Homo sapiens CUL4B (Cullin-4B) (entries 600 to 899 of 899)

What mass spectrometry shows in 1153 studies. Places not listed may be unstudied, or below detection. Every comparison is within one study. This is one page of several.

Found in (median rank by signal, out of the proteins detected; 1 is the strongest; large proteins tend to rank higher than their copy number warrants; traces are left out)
* frontal lobe — rank 2000 of 3000 (1 study)
* OCI-AML5 cells — rank 2800 of 5900 (1 study)
* LOUCY cells — rank 2200 of 3600 (1 study)
* LS174T cells — rank 2500 of 4700 (2 studies, 2300 to 2700)
* colon goblet cells — rank 3000 of 6800 (1 study)
* skull bone marrow — rank 2400 of 4300 (1 study)
* AML blasts — rank 2800 of 5800 (2 studies, 2700 to 2900)
* hepatocytes — rank 2500 of 4500 (5 studies, 2400 to 3200)
* HD-MB03 cells — rank 2400 of 4300 (2 studies, 2100 to 2800)
* HepAD38 cells — rank 2400 of 4400 (1 study)
* CD8+ T cell clones — rank 2000 of 2800 (1 study)
* BeWo b30 cells — rank 2400 of 4000 (1 study)
* SCaBER cells — rank 2700 of 5400 (1 study)
* OCI cells — rank 2000 of 2900 (1 study)
* THP-1 cells — rank 2900 of 6100 (10 studies, middle half 2100 to 3300)
* iPSC-derived cardiomyocyte differentiation culture — rank 2500 of 4400 (1 study)
* Purkinje cells — rank 2200 of 3400 (1 study)
* articular chondrocytes — rank 3200 of 7200 (1 study)
* 2-cell embryo — rank 2900 of 6100 (1 study)
* brainstem — rank 2400 of 4000 (1 study)
* choroid plexus organoids — rank 3100 of 6300 (1 study)
* pelvis bone marrow — rank 2900 of 5500 (1 study)
* middle temporal gyrus — rank 2200 of 3200 (1 study)
* MEG-01 cells — rank 3300 of 7300 (2 studies, 2200 to 4400)
* peripheral blood AML blasts — rank 2900 of 5500 (1 study)
* liver — rank 2800 of 5000 (12 studies, middle half 2400 to 3100)
* H4 neuroglioma cells — rank 2300 of 3500 (1 study)
* endometrium — rank 2500 of 4000 (1 study)
* CA1 region of hippocampus — rank 2900 of 5300 (1 study)
* sensorimotor cortex — rank 2200 of 3200 (1 study)
* occipital artery — rank 2600 of 4200 (1 study)
* ACHN cells — rank 2300 of 3400 (1 study)
* microglia — rank 3400 of 7200 (1 study)
* colon — rank 2700 of 4600 (4 studies, 1900 to 3300)
* vertebra — rank 3000 of 5700 (1 study)
* DU145 cells — rank 3100 of 6000 (1 study)
* diffuse intrinsic pontine glioma cells — rank 2300 of 3300 (1 study)
* colorectal adenoma — rank 2900 of 5200 (2 studies, 2500 to 3300)
* occipital cortex — rank 2500 of 3800 (1 study)
* paraganglioma — rank 2400 of 3500 (1 study)
* hematopoietic stem cells — rank 2400 of 3500 (1 study)
* H9 embryonic stem cells — rank 2700 of 4600 (1 study)
* intestinal organoid monolayers (Homo sapiens with microbial community) — rank 3200 of 6300 (1 study)
* myocardium — rank 3200 of 6000 (1 study)
* urinary bladder — rank 2800 of 4600 (1 study)
* A1847 cells — rank 2700 of 4400 (1 study)
* kidney cortex — rank 3200 of 6200 (1 study)
* jejunal enteroids — rank 3400 of 6700 (1 study)
* A431/CCKBR cells — rank 2400 of 3500 (1 study)
* PLB-985 cells — rank 3200 of 5900 (1 study)
* subcutaneous adipose tissue — rank 2600 of 3900 (1 study)
* low-grade serous ovarian carcinoma cell lines — rank 3100 of 5500 (1 study)
* high-grade glioma — rank 2800 of 4600 (1 study)
* temporal lobe — rank 2600 of 3800 (1 study)
* CD4+CCR6+ T cells — rank 3000 of 5000 (1 study)
* epidermis of skin equivalent — rank 2600 of 3700 (1 study)
* monocyte-derived macrophages — rank 3300 of 5900 (3 studies, 2600 to 3800)
* OVSAHO cells — rank 3000 of 5000 (1 study)
* temporal artery — rank 2800 of 4200 (1 study)
* KURAMOCHI cells — rank 3100 of 5100 (1 study)
* ovarian carcinoma — rank 2900 of 4400 (1 study)
* bile duct — rank 2900 of 4600 (1 study)
* HEL cells — rank 3200 of 5500 (1 study)
* SK-MEL-239 cells — rank 3000 of 4700 (1 study)
* CD34+ bone marrow cells — rank 2800 of 4100 (1 study)
* oral squamous cell carcinoma — rank 3100 of 4600 (1 study)
* entorhinal cortex — rank 3100 of 4800 (1 study)
* NIH:OVCAR-3 cells — rank 3300 of 4900 (1 study)
* sperm — rank 3300 of 5000 (3 studies, 3300 to 3400)
* induced hepatocytes — rank 3600 of 5900 (1 study)
* SK-N-BE(2)-C cells — rank 3300 of 4700 (1 study)
* vertebra bone marrow — rank 3500 of 5400 (1 study)
* left ventricle — rank 4100 of 6700 (2 studies, 3300 to 4900)
* skin tumor — rank 4100 of 6500 (1 study)
* jejunal enterocytes — rank 4100 of 6200 (1 study)
* SaOS-2 cells — rank 4400 of 7000 (1 study)
* skin organoid epidermis — rank 4600 of 7100 (1 study)

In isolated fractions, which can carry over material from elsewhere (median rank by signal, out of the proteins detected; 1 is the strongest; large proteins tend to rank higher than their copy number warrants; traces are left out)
* fibroblasts, nucleus — rank 240 of 6600 (1 study)
* fibroblasts, nucleus (Homo sapiens with Murine respirovirus) — rank 250 of 6600 (1 study)
* MDA-MB-231 cells, sheddome supernatant — rank 170 of 2100 (1 study)
* fibroblasts, cytosol (Homo sapiens with Murine respirovirus) — rank 350 of 5900 (1 study)
* fibroblasts, cytosol — rank 370 of 6100 (1 study)
* pancreatic cancer cell lines, nucleus — rank 300 of 2800 (1 study)
* HEK293 cells, chromatin — rank 450 of 4500 (1 study)
* DiFi cells, extracellular nanoparticles — rank 260 of 1300 (1 study)
* RPE1 cells, chromatin — rank 510 of 4600 (1 study)
* HEK293T cells, microsomes — rank 630 of 6400 (1 study)
* HBEC34-KT cells, culture medium — rank 600 of 5000 (1 study)
* WI-26 fibroblasts, culture medium — rank 400 of 2000 (1 study)
* LNCaP cells, extracellular vesicles — rank 570 of 3800 (1 study)
* HEK293T cells, FUS droplets — rank 480 of 2400 (1 study)
* HEK293T cells, gel filtration complex fractions — rank 380 of 1500 (1 study)
* HEK293 cells, cytosol — rank 610 of 3500 (1 study)
* brain microvascular endothelial cells, extracellular vesicles — rank 560 of 2900 (1 study)
* JEG-3 cells, extracellular vesicles — rank 430 of 1600 (1 study)
* Expi293F cells, extracellular vesicles — rank 590 of 2900 (1 study)
* SW480 cells, extracellular vesicles — rank 500 of 2000 (1 study)
* MDA-MB-231 cells, culture medium — rank 600 of 2800 (2 studies, 520 to 690)
* kidney organoids, cellular fraction — rank 760 of 4100 (1 study)
* metastatic melanoma tissue, extracellular vesicles — rank 920 of 6000 (1 study)
* naive pluripotent stem cells, chromatin — rank 890 of 5600 (1 study)
* pancreatic cancer cell lines, cell surface — rank 710 of 3600 (1 study)
* glioblastoma cells, culture medium — rank 580 of 2300 (1 study)
* PANC-1 cells, culture medium — rank 680 of 2800 (1 study)
* colorectal cancer cell lines, culture medium — rank 820 of 4100 (1 study)
* U2OS cells, nucleus — rank 710 of 3100 (1 study)
* fibroblasts, organelles — rank 1100 of 6700 (1 study)
* pancreatic cancer cell lines, culture medium — rank 840 of 4100 (1 study)
* lung cancer cell lines, culture medium — rank 850 of 4100 (1 study)
* HNSCC cell lines, culture medium — rank 750 of 3000 (1 study)
* Huh7 cells, nucleus — rank 900 of 4200 (1 study)
* HEK293F cells, nucleus — rank 1000 of 5100 (1 study)
* fibroblasts, organelles (Homo sapiens with Murine respirovirus) — rank 1200 of 6700 (1 study)
* HUVEC, culture medium — rank 800 of 3100 (1 study)
* engineered vascular tissue, ECM-enriched extract (guanidine) — rank 1300 of 7800 (1 study)
* cancer-associated fibroblasts, culture medium — rank 950 of 4100 (1 study)
* PC-3 cells, membranes — rank 1000 of 4600 (1 study)
* Huh7 cells, cytoplasm — rank 1100 of 5700 (1 study)
* HEK293 cells, Sarkosyl-soluble fraction — rank 890 of 3300 (1 study)
* BLaER1 cells, chromatin — rank 1100 of 4800 (1 study)
* cerebral cortex, synaptoneurosomes — rank 1200 of 5400 (1 study)
* HEK293T cells, extracellular vesicles — rank 1000 of 4200 (1 study)
* K562 cells, NP-40-soluble fraction — rank 1200 of 5400 (1 study)
* engineered vascular tissue, soluble extract — rank 1500 of 8100 (1 study)
* foreskin fibroblasts, cytoplasm — rank 1300 of 5900 (1 study)
* LAPC-4 cells, extracellular vesicles — rank 1300 of 5600 (1 study)
* MDA-MB-231 cells, cytosol — rank 1100 of 4200 (1 study)
* Jurkat cells, extracellular vesicles — rank 1100 of 3600 (1 study)
* HEK293 cells, soluble fraction — rank 1200 of 4300 (1 study)
* HCT116 cells, nucleus — rank 1100 of 4100 (2 studies, 980 to 1300)
* foreskin fibroblasts, nucleus — rank 1200 of 4500 (1 study)
* MDA-MB-231 cells, nucleus — rank 1300 of 4600 (1 study)
* BEAS-2B cells, cytoplasm — rank 1100 of 3800 (1 study)
* glioblastoma cells, mitochondria-associated membranes — rank 1600 of 7500 (1 study)
* HEK293F cells, cytoplasm — rank 1400 of 5700 (1 study)
* iPSC-derived cardiac fibroblast matrix, decellularized extracellular matrix — rank 1600 of 5700 (1 study)
* IMR-90 cells, insoluble fraction — rank 2000 of 7300 (1 study)
* IMR-90 cells, soluble fraction — rank 1900 of 7100 (1 study)

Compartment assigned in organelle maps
* cytosol — U2OS cells, NCI-H2009 cells, HEK293 cells, iPSC-CMs
* cytosol, including cytoskeleton — HCC827 cells, NCI-H322 cells, U251 cells
* nucleus — U2OS cells, SGBS preadipocytes

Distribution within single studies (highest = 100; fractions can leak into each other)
* thyroid cancer cells 100, pleura cancer cell lines 89, central nervous system cancer cell lines 70, kidney cancer cell lines 53, down to autonomic ganglia cancer cell lines 24
* BT-549 cells 100, HCC1187 cells 64, SK-BR-3 cells 62, HCC70 cells 56, down to LCC2 cells 49
* HCC38 cells 100, MDA-MB-157 cells 94, BT-20 cells 85, HCC1143 cells 76, down to CAL-51 cells 41
* BT-549 cells 100, MDA-MB-231 cells 90, MDA-MB-453 cells 56, MDA-MB-468 cells 53, down to HCC1599 cells 36
* liver sinusoidal endothelial cells 100, hepatic stellate cells 31, Kupffer cells 18, hepatocytes 8
* foreskin fibroblasts 100, embryoid bodies 39, induced pluripotent stem cells 36
* RS4;11 cells 100, SET-2 cells 85, UT-7 cells 82, SD-1 cells 70, down to PLB-985 cells 26
* SK-MEL-3 cells 100, RPMI-7951 cells 77, G-361 cells 74, SK-MEL-1 cells 68, down to SH-4 cells 44
* HUVEC 100, iPSC-derived endothelial cells 46, induced pluripotent stem cells 30
* HEK293T cells 100, Jurkat cells 63, CAL-33 cells 57, SK-N-AS cells 43
* RPE1 cells 100, HEK293T cells 76, HCT116 cells 60, U2OS cells 48
* SNU-182 cells 100, PH5CH hepatocytes 61, HLF cells 61, HLE cells 50, down to Hep3B cells 25
* NCI-H1975 cells 100, NCI-H2030 cells 47, SK-MEL-2 cells 46, LPS141 cells 37, down to Jurkat cells 20
* Panc 10.05 cells 100, AsPC-1 cells 80, PANC-1 cells 63, SW1990 cells 61, down to HPAC cells 35
* GAMG cells 100, A549 cells 31, HEK293 cells 31, LNCaP cells 29, down to RKO cells 6
* SNU-182 cells 100, PH5CH-LTm cells 63, PH5CH cells 61, HLF cells 61, down to Hep3B cells 26
* GIN31 cells 100, GIN8 cells 67, GIN28 cells 53, astrocytes 47
* CaOV3 cells 100, SK-OV-3 cells 92, ES-2 cells 79, A2780 cells 70, down to IGROV1 cells 36
* K562 cells 100, MOLM-16 cells 44, NOMO-1 cells 27
* BT-549 cells 100, MDA-MB-231 cells 69, MCF10A cells 19

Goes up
* human BT-549 breast cancer cells vs human MCF-10A breast epithelial cells | BT-549 triple-negative breast cancer cells vs non-tumorigenic MCF-10A cells | 5.4× (n=9)
* human neocortex-derived neuroepithelial stem cell cultures | 30 days of differentiation vs undifferentiated stem cells | 1.5× (n=3)
* human neocortex-derived neuroepithelial stem cell cultures | 90 days of differentiation vs undifferentiated stem cells | 1.6× (n=3)
* hepatic progenitor cells (day 9 of differentiation) derived from human embryonic stem cells | HNF4A DNA-binding domain deletion vs wild type, at day 9 | 1.5× (n=4)
* immature hepatocytes (day 16 of differentiation) derived from human embryonic stem cells | HNF4A DNA-binding domain deletion vs wild type, at day 16 | 1.6× (n=4)
* human HT-1080 fibrosarcoma cells | miR-940 overexpression vs control pre-miR transfection | 1.9× (n=4)
* human hTERT RPE-1 retinal pigment epithelial cells | ionizing radiation-induced senescence vs proliferating cells | 1.5× (n=4)
* human hiPSC-derived Ngn2-induced neurons vs human hiPSCs | Ngn2-induced neurons (18 days) vs hiPSCs | 1.8× (n=2)
* human induced pluripotent stem cells 201B7 vs human dermal fibroblasts HDF1388 in culture | iPSC 201B7 vs parental dermal fibroblasts | 3.8× (n=3)
* liver tissue from patients with hepatocellular carcinoma | hepatocellular carcinoma tumor vs adjacent non-tumor tissue | 1.7× (n=124)
* liver tissue of hepatocellular carcinoma patients | hepatocellular carcinoma tumor vs matched adjacent non-tumor tissue | 1.8× (n=8)
* formalin-fixed paraffin-embedded liver tissue from patients with hepatocellular carcinoma | lymphocyte-rich hepatocellular carcinoma vs adjacent normal tissue | 1.5× (n=13)
* human LNCaP prostate cancer cells vs human RWPE-1 benign prostate epithelial cells | LNCaP prostate cancer cells vs benign RWPE-1 cells, both in MEM | 2.4× (n=3)
* human MCF10A cells | TGF-β1 (10 days) vs untreated | 1.9× (n=2)
* human MCF7 breast cancer cells | long-term estrogen-deprived (LTED) vs parental, both serum-starved and unstimulated | 2.2× (n=3)
* human MCF7 breast cancer cells | long-term estrogen-deprived (LTED) cells in their own estrogen-free medium vs parental cells in normal medium | 2.1× (n=3)
* human MCF7 breast cancer cells | tamoxifen-resistant (TAMR) cells with 4-hydroxytamoxifen vs parental cells in normal medium | 1.9× (n=3)
* human MCF7 breast cancer cells | long-term estrogen deprivation vs parental regular medium | 2× (n=3)
* human MDA-MB-231 breast cancer cells | palbociclib (7 days) vs DMSO, in serum-containing medium | 1.4× (n=2)
* serum-free culture medium of human MDA-MB-231 breast cancer cells | palbociclib (7 days) vs DMSO | 1.5× (n=3)
* human MDA-MB-231 breast cancer cells vs human MCF-10A breast epithelial cells | MDA-MB-231 triple-negative breast cancer cells vs non-tumorigenic MCF-10A cells | 3.7× (n=9)
* human mesenchymal stem cells during induced adipogenic differentiation | day 2 vs day 0 of adipogenic induction, no inhibitor | 1.7× (n=3)
* extracellular vesicles secreted by human MOLM-14 acute myeloid leukemia cells | 100 nM crenolanib vs DMSO control | 1.6× (n=3)
* extracellular vesicles secreted by human MOLM-14 acute myeloid leukemia cells | 10 nM crenolanib plus 50 nM HPI-1 vs DMSO control | 1.5× (n=3)
* human SKOV3-IP1 ovarian cancer cells | 500 nM decitabine vs untreated | 2.1× (n=3)
* PMA-differentiated human THP-1 macrophages vs human THP-1 cells | PMA-differentiated M0 macrophages vs undifferentiated THP-1 monocytes | 1.6× (n=3)
* human naive pluripotent stem cells differentiated in 2D culture toward trophectoderm | 2% DMSO vs N2B27 medium without DMSO | 1.5×

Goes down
* human A375 melanoma cells | 6-thioguanine vs untreated, in parental cells | 2.1× (n=3, technical repeats)
* human ASC/TERT1 adipose-derived mesenchymal stem cells carrying a control shRNA vector | osteogenic induction for 14 days vs growth medium (day 0), control shRNA cells | 1.7× (n=3)
* primary B cells isolated from human peripheral blood and cultured | EBV infection (2 days) vs uninfected | 1.5× (n=3)
* primary B cells isolated from human peripheral blood and cultured | EBV infection (4 days) vs uninfected | 1.4× (n=3)
* human CRL-1620 brain cancer cells | Plasmax vs DMEM culture medium | 2.3× (n=3)
* human cultured cell line | CHIP knockout vs wild type, both with DMSO | 11× (n=3)
* human cultured cell line | CHIP knockout vs wild type, both treated with 17-AAG | 6.6× (n=3)
* conditioned medium of human DiFi colorectal cancer cells | 3D bioreactor vs 2D plate culture, supermeres | quantified only in Supermere 2D (n=3)
* AIFM1 complex size-exclusion fractions (100-200 kDa) of lysates from human HEK293T cells | AIFM1 knockout vs wild type | 1.9× (n=4)
* human HFF-1 foreskin fibroblasts | HCMV infection (72 h) vs mock, in ZAP knockout cells | 1.5× (n=4)
* human HL-60 acute myeloid leukemia cells | venetoclax-azacitidine resistant subline vs parental | 1.6× (n=4)
* human HT-29 colorectal adenocarcinoma cells | 50 µM mitragynine (24 h) vs DMSO vehicle | quantified only in vehicle control (n=5)
* proliferative early-passage human IMR90 lung fibroblasts | DMAG-17 (3 days) vs untreated | 1.7× (n=3)
* human iPSC-derived cardiomyocytes | day 60 vs day 5 of maturation, wild type | 2.6× (n=3)
* human NGN3-inducible iPSC-derived neurons (NGN3m line) differentiated in culture | day 5 vs day 0 of doxycycline-induced NGN3 differentiation | 1.6× (n=3)
* human Ff-I01 iPSCs differentiated into hepatocyte-like cells in 2D culture | day 7 of differentiation vs day 0 iPSCs | 1.7× (n=3)
* human Ff-I01 iPSCs differentiated into hepatocyte-like cells in 2D culture | day 9 of differentiation vs day 0 iPSCs | 1.7× (n=3)
* human Ff-I01 iPSCs differentiated into hepatocyte-like cells in 2D culture | day 11 of differentiation vs day 0 iPSCs | 1.7× (n=3)
* human Ff-I01 iPSCs differentiated into hepatocyte-like cells in 2D culture | day 13 of differentiation vs day 0 iPSCs | 2.2× (n=3); this study has 2 more such comparisons
* immortalized human KM155C25 skeletal muscle satellite cells | differentiation day 3 (72 h) vs proliferating myoblasts (day -1) | 1.3× (n=3)
* immortalized human KM155C25 skeletal muscle satellite cells | differentiation day 4 (96 h) vs proliferating myoblasts (day -1) | 1.5× (n=3)
* human MDA-MB-435 cells | CPYPP (10 µM, 24 h) vs untreated | 1.5× (n=2)
* primary human myotubes differentiated in culture from skeletal muscle myoblasts in serum-free medium | IGF1 supplementation vs none, day 8 of differentiation | 1.6× (n=4)
* primary human myotubes differentiated in culture from skeletal muscle myoblasts in serum-free medium | IGF1 supplementation vs none, day 10 of differentiation | 1.7× (n=4)
* primary human myotubes differentiated in culture from skeletal muscle myoblasts in serum-free medium | day 10 vs day 1 of differentiation, with IGF1 | 1.8× (n=4)
* human SH-SY5Y neuroblastoma cells | retinoic acid (7 days) vs vehicle | 2.2× (n=3)
* human U937 promonocytic cells | DON plus prostratin vs untreated | 1.3× (n=3)
* tissue-engineered human veins | reconditioning with whole blood vs decellularized | 1.3× (n=15)
* human WI-38 fibroblast cells | aging vs control | 1.6×

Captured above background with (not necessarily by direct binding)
* RIME pull-downs from human 42D enzalutamide-resistant prostate cancer cells | ARNTL pull-down vs IgG, enzalutamide-resistant 42D cells | 3.1× (n=4)
* anti-FLAG pull-downs from human BT-12 atypical teratoid rhabdoid tumor cells | 3xFLAG-AMBRA1 pull-down vs 3xFLAG alone | 3.8× (n=5)
* anti-FLAG pull-downs from human BT-12 atypical teratoid rhabdoid tumor cells | 3xFLAG-AMBRA1 pull-down vs 3xFLAG alone, both with pevonedistat | 5.7× (n=5)
* anti-FLAG pull-downs from human BT-16 atypical teratoid rhabdoid tumor cells | 3xFLAG-AMBRA1 pull-down vs 3xFLAG alone, both with pevonedistat | 8.7× (n=5)
* anti-FLAG pull-downs from human CHLA-06 atypical teratoid rhabdoid tumor cells | 3xFLAG-AMBRA1 pull-down vs 3xFLAG alone | quantified only in CHLA06 AMBRA1 (n=5)
* anti-FLAG pull-downs from human CHLA-06 atypical teratoid rhabdoid tumor cells | 3xFLAG-AMBRA1 pull-down vs 3xFLAG alone, both with pevonedistat | 7.3× (n=5)
* anti-FLAG pull-downs from human CHLA-266 atypical teratoid rhabdoid tumor cells | 3xFLAG-AMBRA1 pull-down vs 3xFLAG alone, both with pevonedistat | 11× (n=5)
* GFP pull-downs from chromatin-enriched fractions of human cells | mutant GFP-ELOF1 pull-down vs GFP alone, after UV | 2.3× (n=4)
* streptavidin pull-downs of biotinylated proteins from cultured human epithelial cells expressing BioID2 constructs | BioID2-CRBN pull-down vs control | 76× (n=5)
* streptavidin pull-downs of biotinylated proteins from fixed human cultured cells | 45S rRNA FISH+ labeling vs control | 3.6× (n=3)
* chromatin immunoprecipitates from doxycycline-induced human H9-TCF7L1 embryonic stem cells | anti-FLAG (FLAG-TCF7L1) pull-down vs IgG control | 5.3× (n=3)
* GFP-Trap pull-downs from chromatin-enriched extracts of human HCT116 cells | CSA-mClover pull-down vs untagged parental cell pull-down | 11× (n=6)
* GFP-Trap pull-downs from chromatin-enriched extracts of human HCT116 cells | CSA-mClover pull-down vs untagged parental cell pull-down, untreated cells | 52× (n=2)
* GFP-Trap pull-downs from chromatin-enriched extracts of human HCT116 cells | CSA-mClover pull-down vs untagged parental cell pull-down, UV-irradiated cells | 43× (n=2)
* anti-Strep pull-downs from human HEK293 Flp-In T-REx cells inducibly expressing SH-tagged bait | SH-SZT2 pull-down (starved) vs SH-GFP pull-down | quantified only in SZT2 starved (n=6)
* anti-GFP pull-downs from human HEK293 cells | GFP-NRBP1 pull-down vs wild-type cells (no GFP), untreated | 2.9× (n=5, technical repeats)
* streptavidin pull-downs from human HEK293 T-REx cells with doxycycline-inducible V5-TurboID fusions | MEK1-TurboID vs GFP-TurboID control, both with doxycycline and biotin | 2.3× (n=3)
* Strep-Tactin pull-downs from human HEK293T cell lysate | H1.2 pull-down vs empty beads | 45× (n=3)
* Strep-Tactin pull-downs from human HEK293T cell lysate | ubiquitin pull-down vs empty beads | 19× (n=3)
* Strep-Tactin pull-downs from human HEK293T whole cell extract | Strep-tagged ubiquitin pull-down vs empty beads | 13× (n=3)
* anti-GFP pull-downs from human HEK293T cells transiently expressing split-Venus fragments | FAM134C homodimer pull-down vs Venus fragments alone | 2.1× (n=3)
* anti-FLAG pull-downs from mitochondria of human HEK293T cells | TOMM22-FLAG pull-down vs empty vector pull-down | 3.2× (n=4)
* anti-FLAG pull-downs from human HEK293T cells | NUDT5-3xFlag pull-down vs untagged control pull-down | 2.5× (n=3, technical repeats)
* anti-HA pull-downs from human HT29 colorectal cancer cells with doxycycline-induced transgene | POU5F1B-HA pull-down vs GFP control | 2.4× (n=3)
* streptavidin pull-downs of biotinylated proteins from human MRC-5/hTERT lung fibroblasts expressing TurboID fusions | IFNAR2-TurboID vs Lyn11-GFP-TurboID, both with IFN-α2 for 60 min | 8.8× (n=3)
* streptavidin-enriched proteins from human SJSA-1 cells photo-crosslinked with clickable probes | probe 2 vs Navtemadlin alone without probe | 2.4× (n=4)
* anti-EdU/streptavidin pull-downs of repaired chromatin from hTert-immortalised human skin fibroblasts | UVC-irradiated EdU-labelled vs non-irradiated EdU-labelled | 4.8× (n=3)
* anti-EdU/streptavidin pull-downs of repaired chromatin from hTert-immortalised human skin fibroblasts | UVC-irradiated EdU-labelled vs UVC-irradiated unlabelled | 2.4× (n=3)
* GFP-UVSSA pull-downs from chromatin-enriched fractions of human U2OS UVSSA-knockout cells expressing GFP-UVSSA vs GFP-Trap pull-downs from chromatin-enriched fractions of human U2OS cells with blocked beads | GFP-UVSSA pull-down vs blocked beads, after UV | 3.3× (n=4)
* anti-GFP pull-downs from human U2OS (FRT) XPC-knockout cells expressing GFP-tagged proteins | XPC-GFP pull-down vs GFP-NLS pull-down, both UV-C irradiated | 6.5× (n=4)
* streptavidin pull-downs from human U2OS Flp-In T-REx cells expressing TurboID fusions, induced with tetracycline for 24 h | TurboID-TAp53β pull-down vs TurboID alone | 3.9× (n=3)
* RIME chromatin pull-downs from human VCaP cells | SUMO2/3 pull-down vs IgG control pull-down, vehicle-treated | 14× (n=3)

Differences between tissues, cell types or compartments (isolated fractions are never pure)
* Homo sapiens | embryonal carcinoma cells vs foreskin fibroblasts | 3.5× higher (n=3)
* extracellular vesicles isolated by density gradient from postmortem brain tissue of individuals with Alzheimer's disease | density fraction 4 (endo-lysosomal-enriched EVs) vs fraction 1 (plasma membrane-enriched EVs) | 1.8× lower (n=8)
* extracellular vesicles isolated by density gradient from postmortem brain tissue of individuals with Alzheimer's disease | density fraction 8 vs fraction 1 | 2.7× lower (n=5)
* archival FFPE triple-negative breast cancer tissue, laser-microdissected cellular neighborhoods | immune-enriched vs tumor-enriched cellular neighborhood | 1.6× lower (n=4)
* Homo sapiens CD4+ T cells | membrane/organelle fraction vs cytosol, resting cells | 1.7× lower (n=3)
* Homo sapiens cultured cells | nucleus vs cytoplasm in mock-infected cells | 2.6× higher (n=4)
* conditioned medium of human DiFi colorectal cancer cells | exomeres vs extracellular vesicle pellet, 2D culture | 2.8× higher (n=3)
* conditioned medium of human DiFi colorectal cancer cells | supermeres vs extracellular vesicle pellet, 3D culture | quantified only in EV pellet 3D (n=3)
* Homo sapiens | fibroblasts vs iPSCs | 2.8× higher (n=3)
* Homo sapiens | foreskin fibroblasts vs H9 embryonic stem cells | 1.5× higher (n=3)
* Homo sapiens HEK293F cells | nuclear fraction vs cytoplasmic fraction | 1.9× higher (n=4)
* human HEK293T cells expressing cleavable epitope-tagged REEP5 | microsomes vs cell lysate | 1.4× lower (n=3)
* human HEK293T cells expressing cleavable epitope-tagged SEC61b | microsomes vs cell lysate | 1.6× lower (n=3)
* Homo sapiens | hepatic stellate cells vs hepatocytes | 3.1× higher (n=3)
* Homo sapiens | HepG2 cells vs PH5CH hepatocytes | 1.8× lower (n=3)
* Homo sapiens | Huh-7 Lunet hepatoma cells vs HEK293 cells | 3.2× lower (n=4)
* Homo sapiens | HUVECs vs iPSCs | 3.2× higher (n=3)
* Homo sapiens | KURAMOCHI vs CAOV3 cells | 1.8× lower (n=6)
* Homo sapiens | liver sinusoidal endothelial cells vs hepatocytes | 11× higher (n=3)
* Homo sapiens | PC3 vs 22RV1 cells, both vehicle controls in full medium | 2.5× higher (n=2)

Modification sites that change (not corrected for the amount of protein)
* K190 acetylation (Q13620): human HAP1 cells | MS-275 (3 µM, 24 h) vs untreated | 1.3× higher (n=3)
* K55 acetylation (Q13620): human HAP1 cells | MS-275 (3 µM, 6 h) vs untreated | 1.4× higher (n=3)
* K55 acetylation (Q13620): human HAP1 cells | MS-275 (3 µM, 24 h) vs untreated | 1.8× higher (n=3)
* K55 acetylation (Q13620): human JJN3 multiple myeloma cells | KANSL2 knockout vs wild type | 1.5× higher (n=4)
* S142 phosphorylation (Q13620): human pancreatic ductal adenocarcinoma cells | copanlisib plus subasumstat (24 h) vs vehicle control (24 h) | 1.6× higher (n=3)
* S146 phosphorylation (Q13620): human PANC-1 pancreatic carcinoma cells | vvDD-IL2 vaccinia virus infection vs mock | 1.3× lower (n=4)
* S146 phosphorylation (Q13620): human retinal pigment epithelial cells | USP7 inhibitor (2 h) vs untreated | 1.4× higher (n=3)
* S193 phosphorylation (Q13620): human PANC-1 pancreatic carcinoma cells | vvDD-IL2 vaccinia virus infection vs mock | 2.3× lower (n=4)
* S53 phosphorylation (Q13620): human BL-2 Burkitt lymphoma cells | 30 min anti-IgM stimulation vs unstimulated, both with DMSO solvent | 1.5× lower (n=2)
* S53 phosphorylation (Q13620): human HaCaT cells | 10% serum (10 min) vs untreated | 3.6× lower (n=4)
* S53 phosphorylation (Q13620): human pancreatic ductal adenocarcinoma cells | copanlisib (24 h) vs vehicle control (24 h) | 2.5× lower (n=3)
* S53 phosphorylation (Q13620): human pancreatic ductal adenocarcinoma cells | copanlisib plus subasumstat (24 h) vs vehicle control (24 h) | 1.9× lower (n=3)
* S53 phosphorylation (Q13620): human RPE1 epithelial cells | DYRK1B-SFB overexpression (doxycycline, 36 h) vs DYRK1B control line | 1.3× lower (n=2)
* S95 phosphorylation (Q13620): human BT-474 cells | 10% serum (10 min) vs untreated | 2.9× lower (n=4)
* S95 phosphorylation (Q13620): human SU-DHL-4 cells | additional 10% serum (10 min) vs untreated | 1.6× lower (n=4)
* T48 phosphorylation (Q13620): human MIA PaCa-2 pancreatic cancer cells | MRTX1257 (24 h) vs DMSO | 1.9× lower (n=4)
* T49 phosphorylation (Q13620): human BL-2 Burkitt lymphoma cells | 30 min anti-IgM stimulation vs unstimulated, both with DMSO solvent | 1.3× lower (n=2)
* T49 phosphorylation (Q13620): human NCI-H358 lung cancer cells | MRTX1257 (24 h) vs DMSO | 1.5× lower (n=4)
* T49 phosphorylation (Q13620): human MIA PaCa-2 pancreatic cancer cells | MRTX1257 (24 h) vs DMSO | 1.9× lower (n=4)
* T49 phosphorylation (Q13620): human OVCAR-8 ovarian cancer cells | brigatinib (2.5 µM, 24 h) vs untreated | 1.7× higher (n=3)
* T49 phosphorylation (Q13620): human PANC-1 pancreatic carcinoma cells | vvDD-IL2 vaccinia virus infection vs mock | 1.4× lower (n=4)
* T49 phosphorylation (Q13620): human pancreatic ductal adenocarcinoma cells | copanlisib plus subasumstat (24 h) vs vehicle control (24 h) | 1.6× lower (n=3)
* T49 phosphorylation (Q13620): human retinal pigment epithelial cells | okadaic acid vs untreated | 1.5× lower (n=3)
* T49 phosphorylation (Q13620): human RPE1 epithelial cells | DYRK1B-SFB overexpression (doxycycline, 36 h) vs DYRK1B control line | 1.3× lower (n=2)
* T49 phosphorylation (Q13620): human RPE-1 retinal pigment epithelial cells | DYRK1A(WT)-SFB overexpression vs parental | 1.7× lower (n=4)
* T49 phosphorylation (Q13620): human RPE-1 retinal pigment epithelial cells | kinase-dead DYRK1A(K188R)-SFB vs wild-type DYRK1A-SFB overexpression | 1.5× higher (n=4)
* T52 phosphorylation (Q13620): human PANC-1 pancreatic carcinoma cells | vvDD-IL2 vaccinia virus infection vs mock | 1.9× lower (n=4)
* T85 phosphorylation (Q13620): human 5637 bladder cancer cells | hypoxia and glucose deprivation vs normoxia and glucose-replete | 1.7× lower (n=3)
* T85 phosphorylation (Q13620): human RPE1 epithelial cells | DYRK1B-SFB overexpression (doxycycline, 36 h) vs DYRK1B control line | 1.3× lower (n=2)
* T85 phosphorylation (Q13620): human RPE-1 retinal pigment epithelial cells | kinase-dead DYRK1A(K188R)-SFB vs wild-type DYRK1A-SFB overexpression | 1.9× higher (n=4)
* Y413 phosphorylation (Q13620): human BT-474 cells | 10% serum (10 min) vs untreated | 30× higher (n=4)